Akkermansia muciniphila menB (1,4-dihydroxy-2-naphthoyl-CoA synthase)

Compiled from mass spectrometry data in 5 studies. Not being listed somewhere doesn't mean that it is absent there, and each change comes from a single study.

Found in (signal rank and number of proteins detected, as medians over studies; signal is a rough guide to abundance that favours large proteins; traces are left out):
  cultured cells; rank 540 of 1400 (4 studies, 83 to 780)

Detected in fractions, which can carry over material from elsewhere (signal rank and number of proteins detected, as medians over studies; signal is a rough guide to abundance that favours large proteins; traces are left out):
  cultured cells, EV-free supernatant; rank 240 of 1000 (1 study)

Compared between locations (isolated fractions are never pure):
  secreted fractions of Akkermansia muciniphila culture medium; extracellular vesicles vs EV-free supernatant: 2.9x lower (n=3)